## INPP5F (Phosphatidylinositide phosphatase SAC2), Homo sapiens (entries 1 to 160 of 320)

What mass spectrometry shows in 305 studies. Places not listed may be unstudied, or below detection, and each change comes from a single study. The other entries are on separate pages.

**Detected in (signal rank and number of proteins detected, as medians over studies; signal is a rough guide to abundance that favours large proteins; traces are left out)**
  SK-MEL-28 cells	#1000 of 11000 (1 study)
  brain organoids (Homo sapiens with Oropouche virus)	#890 of 5200 (1 study)
  A375 cells	#1000 of 6000 (13 studies, middle half 680 to 1700)
  QBI-293 cells	#1300 of 7000 (1 study)
  MD55A3 cells	#1400 of 7700 (1 study)
  induced neurons	#1500 of 7600 (3 studies, 1200 to 2100)
  iPSC-derived neuronal cells	#1500 of 7600 (1 study)
  K029A cells	#1500 of 6600 (1 study)
  iPSC-derived neural cells	#1700 of 8300 (1 study)
  MelJuSo cells	#1600 of 6700 (1 study)
  iPSC-derived cortical neurons	#1300 of 4600 (1 study)
  NB1 cells	#1800 of 8300 (2 studies, 1500 to 2100)
  coronary artery endothelial cells	#1400 of 4800 (2 studies, 1300 to 1600)
  colon organoids	#1800 of 7500 (1 study)
  melanoma	#1800 of 7400 (2 studies, 830 to 2900)
  MNT-1 cells	#1600 of 5800 (2 studies, 1100 to 2200)
  colorectal tumor	#2300 of 10000 (1 study)
  embryoid bodies	#2000 of 7200 (1 study)
  iPSC-derived neurons	#2000 of 6900 (5 studies, 1200 to 3800)
  A375R cells	#2000 of 5600 (1 study)
  H460 cells	#2200 of 6500 (1 study)
  umbilical vein endothelial cells	#2200 of 5900 (2 studies, 1500 to 2900)
  embryonic stem cells	#2700 of 9000 (3 studies, 2100 to 3200)
  LM2 cells	#2500 of 7400 (1 study)
  chronic lymphocytic leukemia cells	#1800 of 3800 (3 studies, 1300 to 2400)
  HMC3 cells	#2700 of 8200 (1 study)
  mobilized peripheral blood CD34+ cells	#2700 of 8300 (1 study)
  midbrain organoids	#2400 of 6300 (1 study)
  DU145 cells	#2400 of 6000 (1 study)
  HT-29 cells	#2900 of 8300 (4 studies, 2500 to 4800)
  foreskin fibroblasts	#2800 of 7200 (1 study)
  BT-474 cells	#2900 of 8000 (2 studies, 1100 to 4700)
  giant cell tumor of bone cells	#2700 of 7000 (1 study)
  SK-MEL-2 cells	#2700 of 6600 (1 study)
  osteosarcoma cells	#2800 of 7100 (1 study)
  iPSC-derived dopaminergic neurons	#3100 of 8800 (1 study)
  ovarian clear cell carcinoma cells	#2600 of 6100 (1 study)
  glioma stem cells	#3100 of 8500 (2 studies, 1700 to 4400)
  cerebellum	#2100 of 3900 (1 study)
  lung tumor	#2800 of 6800 (2 studies, 1700 to 3900)
  medulloblastoma tumor	#3100 of 8300 (1 study)
  U2OS cells	#3000 of 7600 (5 studies, 880 to 4300)
  cortical organoids	#2500 of 5500 (2 studies, 2000 to 3100)
  MCF10A cells	#3100 of 8400 (2 studies, 2800 to 3500)
  D283 Med cells	#3400 of 9600 (1 study)
  MAST109 cells	#3300 of 8700 (1 study)
  neural progenitor cells	#3000 of 7500 (2 studies, 1000 to 5100)
  GSC456 glioblastoma stem cells	#3000 of 7000 (1 study)
  UPMM2 cells	#2000 of 3000 (1 study)
  SCC13 cells	#2400 of 4400 (1 study)
  UPMM3 cells	#2000 of 3200 (1 study)
  prefrontal cortex	#3400 of 8500 (1 study)
  bone marrow mesenchymal stem cells	#3100 of 7100 (1 study)
  HFFF-TERT fibroblasts (Homo sapiens with Human betaherpesvirus 5)	#3200 of 7800 (1 study)
  HCT116 cells	#3100 of 6700 (14 studies, middle half 2300 to 3800)
  induced hepatocytes	#2900 of 5900 (1 study)
  osteoblasts	#3200 of 7100 (1 study)
  ARPE-19 cells	#3400 of 8300 (1 study)
  Mast97 cells	#3600 of 8700 (1 study)
  KCNR cells	#3600 of 8700 (1 study)
  kidney tubular epithelial cells	#3700 of 9200 (1 study)
  blood	#2300 of 3400 (1 study)
  iPSC-derived macrophages	#3700 of 9100 (1 study)
  SH-SY5Y cells	#3500 of 8000 (10 studies, middle half 2400 to 4200)
  WM239A cells	#3300 of 7200 (1 study)
  brain endothelial cells	#3600 of 8500 (1 study)
  OPM-2 cells	#3600 of 8100 (1 study)
  HT-1080 cells	#3600 of 8500 (2 studies, 2800 to 4500)
  cardiac organoids	#3200 of 6600 (1 study)
  medulloblastoma	#3500 of 7700 (2 studies, 3100 to 4000)
  PANC-1 cells	#3400 of 7200 (4 studies, 1300 to 4900)
  hippocampal graft (Homo sapiens with Mus musculus)	#3500 of 7600 (1 study)
  high-grade glioma	#2700 of 4600 (1 study)
  hTERT RPE-1 cells	#3600 of 7800 (2 studies, 3100 to 4000)
  MV4-11 cells	#3500 of 7400 (3 studies, 2500 to 4300)
  NCI-H929 cells	#3800 of 8500 (1 study)
  trophectoderm-like cells	#3800 of 8600 (1 study)
  Jurkat cells	#3600 of 7700 (3 studies, 2300 to 5200)
  HaCaT cells	#3800 of 8400 (3 studies, 3400 to 5400)
  bronchial epithelial cells (Homo sapiens with Severe acute respiratory syndrome-related coronavirus)	#3000 of 5400 (1 study)
  HEK293 cells	#3500 of 7300 (15 studies, middle half 2100 to 5000)
  1321N1 cells	#4400 of 11000 (1 study)
  lung endothelial cells	#3900 of 8500 (1 study)
  HEK293T cells	#3600 of 7400 (11 studies, middle half 2500 to 4100)
  TEX cells	#3500 of 6800 (1 study)
  HaCaT cells (Homo sapiens with Human alphaherpesvirus 1)	#3200 of 5800 (1 study)
  kidney endothelial cells	#3900 of 8500 (1 study)
  SK-OV-3 cells	#3000 of 4800 (1 study)
  pluripotent stem cell-derived neurons	#2700 of 4100 (1 study)
  induced pluripotent stem cells	#3800 of 7800 (10 studies, middle half 2900 to 4600)
  cholangiocytes	#3700 of 7500 (1 study)
  MCF-7 cells	#3800 of 7600 (10 studies, middle half 1700 to 4400)
  MDA-MB-231 cells	#3800 of 7700 (7 studies, 2500 to 5600)
  RKO cells	#3700 of 7200 (2 studies, 2300 to 5100)
  H9 embryonic stem cells	#2900 of 4600 (1 study)
  neurons	#3300 of 5800 (1 study)
  fibroblasts	#3700 of 7300 (3 studies, 2700 to 3900)
  mesangial cells	#3600 of 6800 (1 study)
  HFFF2 cells (Homo sapiens with Human betaherpesvirus 5)	#3600 of 6800 (1 study)
  cultured breast cell line	#3700 of 6900 (1 study)
  mesenchymal stem cells	#3800 of 7500 (1 study)
  metastatic pancreatic ductal adenocarcinoma tumor	#3700 of 7000 (1 study)
  bronchial epithelial cells	#3300 of 5500 (1 study)
  fibroblasts (Homo sapiens with Murine respirovirus)	#3800 of 7300 (1 study)
  bronchial epithelial cells (Homo sapiens with Severe acute respiratory syndrome coronavirus 2)	#3300 of 5400 (1 study)
  organotypic epidermis	#3700 of 6700 (1 study)
  HAP1 cells	#3800 of 7200 (5 studies, 630 to 6400)
  Caco-2 cells (Homo sapiens with Severe acute respiratory syndrome coronavirus 2)	#3300 of 5200 (1 study)
  CD34+ hematopoietic stem/progenitor cells	#3800 of 7000 (1 study)
  cardiac endothelial cells	#4200 of 8400 (1 study)
  HepG2 cells	#4100 of 7900 (6 studies, 2500 to 4900)
  A549 cells	#4100 of 8000 (7 studies, 740 to 5300)
  double-positive cells	#3500 of 5800 (1 study)
  HUVEC	#4000 of 7500 (4 studies, 2300 to 5000)
  COR-L24 cells	#4200 of 8500 (1 study)
  ovarian tumor	#4200 of 8100 (2 studies, 4100 to 4400)
  cancer cell lines	#4000 of 7300 (1 study)
  Huh7 cells	#4700 of 9800 (3 studies, 4400 to 6700)
  LP-1 cells	#4300 of 8100 (1 study)
  aortic endothelial cells	#4400 of 8600 (1 study)
  iPSC-derived astrocytes (Homo sapiens with JC polyomavirus)	#4100 of 7600 (1 study)
  PSN1 cells	#4500 of 8900 (1 study)
  SKOV3-IP1 cells	#3800 of 6300 (1 study)
  testis	#3700 of 5700 (1 study)
  MEG-01 cells	#4200 of 7400 (1 study)
  TIG-3 cells	#4000 of 6700 (1 study)
  cerebral organoids	#4200 of 7500 (3 studies, 3100 to 5200)
  Flp-In T-REx 293 cells	#4500 of 8300 (1 study)
  blastocyst	#3700 of 5800 (1 study)
  fibroblasts (Homo sapiens with human cytomegalovirus)	#4000 of 6600 (1 study)
  dermal microvascular endothelial cells	#4000 of 6500 (1 study)
  Panc 10.05 cells	#3700 of 5500 (1 study)
  SNU-C5 cells (Homo sapiens with Escherichia coli)	#4800 of 9100 (1 study)
  HEK293 Flp-In cells	#4600 of 8400 (1 study)
  LS180 cells	#5300 of 11000 (1 study)
  T-ALL cells	#4400 of 7500 (1 study)
  2-cell embryo	#4000 of 6100 (1 study)
  OVCAR-8 cells	#4000 of 6000 (1 study)
  HMy2.C1R cells	#4500 of 7700 (1 study)
  IMR-90 cells	#4500 of 7500 (1 study)
  JJN-3 cells	#4700 of 8400 (1 study)
  SNU-C5 cells	#4600 of 8000 (1 study)
  PC-3 cells	#4600 of 7700 (2 studies, 3600 to 5500)
  NCI-H2030 cells	#4100 of 6200 (1 study)
  A673 cells	#4200 of 6300 (1 study)
  synovial fibroblasts	#4000 of 6000 (1 study)
  N/TERT-1 keratinocytes	#4300 of 6900 (1 study)
  white matter	#4400 of 6900 (1 study)
  A549 cells (Homo sapiens with Influenza A virus)	#4900 of 8800 (2 studies, 4500 to 5400)
  blood outgrowth endothelial cells	#4900 of 8300 (1 study)
  valve interstitial cells	#4600 of 7600 (1 study)
  placenta barrier model	#4500 of 7000 (1 study)
  HFFF2 cells	#4400 of 6700 (1 study)
  iPSC-derived astrocytes	#4500 of 6900 (3 studies, 3400 to 4500)
  MDA-MB-468 cells	#5600 of 11000 (1 study)
  liver endothelial cells	#5100 of 8400 (1 study)
  MIA PaCa-2 cells	#4600 of 7000 (3 studies, 1300 to 5000)
  SK-N-BE(2) cells	#4800 of 7600 (1 study)
  proximal tubular epithelial cells	#4400 of 6400 (1 study)
  SUM159PT cells	#4600 of 6800 (2 studies, 4200 to 5000)